# SLC38A1, Aa_trans domain-containing protein in Gallus gallus [F1NYN5]

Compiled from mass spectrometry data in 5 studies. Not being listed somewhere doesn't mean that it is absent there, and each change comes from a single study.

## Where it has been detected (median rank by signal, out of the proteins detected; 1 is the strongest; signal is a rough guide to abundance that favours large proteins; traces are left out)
- DT40 cells — #2200 of 6100 (1 study)
- embryonic fibroblasts — #1500 of 2300 (1 study)
- chondrogenic micromass culture — #3100 of 5900 (1 study)
- brain — #4000 of 6300 (1 study)

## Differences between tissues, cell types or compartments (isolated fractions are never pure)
- Gallus gallus embryo cells; migrasomes (collagen) vs cell body: 1.5x higher (n=3)